== LOC100801236 (Large ribosomal subunit protein uL6c) in Glycine max ==

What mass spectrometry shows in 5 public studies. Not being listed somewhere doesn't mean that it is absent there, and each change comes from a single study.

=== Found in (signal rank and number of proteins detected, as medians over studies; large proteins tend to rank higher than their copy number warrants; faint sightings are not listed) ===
  leaf [rank 430 of 4500 (2 studies, 380 to 470)]
  seed [rank 910 of 3500 (1 study)]
  alternative protein food [rank 1400 of 4300 (1 study)]
  root [rank 3500 of 5500 (1 study)]

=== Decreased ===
  low phosphate vs high phosphate [first trifoliate leaves of soybean (Williams 82) seedlings grown hydroponically]: 2.1× (n=3)